mRNA export factor MEX67 (MEX67) in Candida albicans

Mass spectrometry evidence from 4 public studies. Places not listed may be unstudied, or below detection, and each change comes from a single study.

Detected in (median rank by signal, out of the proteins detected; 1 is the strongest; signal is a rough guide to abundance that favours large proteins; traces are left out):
- cultured cells: #1200 of 3600 (3 studies, 1000 to 1400)
- bone marrow-derived macrophages (Mus musculus with Candida albicans): #5500 of 9300 (1 study)

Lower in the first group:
- Candida albicans SC5314 cells; Lee medium vs YNB minimal medium: 2.8× (n=4)